PLEOSDRAFT_1054597, Carbohydrate-binding module family 13 protein in Pleurotus ostreatus [A0A067P6M4]

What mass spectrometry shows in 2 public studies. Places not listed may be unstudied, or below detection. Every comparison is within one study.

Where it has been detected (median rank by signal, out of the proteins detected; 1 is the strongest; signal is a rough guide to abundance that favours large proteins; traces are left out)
* cultured cells	rank 150 of 3500 (2 studies, 11 to 290)

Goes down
* Pleurotus ostreatus mycelium grown in submerged culture | xylose only vs glucose only as carbon source | 2.7-fold (n=2)
* Pleurotus ostreatus mycelium grown in submerged culture | 30% glucose/70% xylose vs glucose only as carbon source | 4.1-fold (n=2)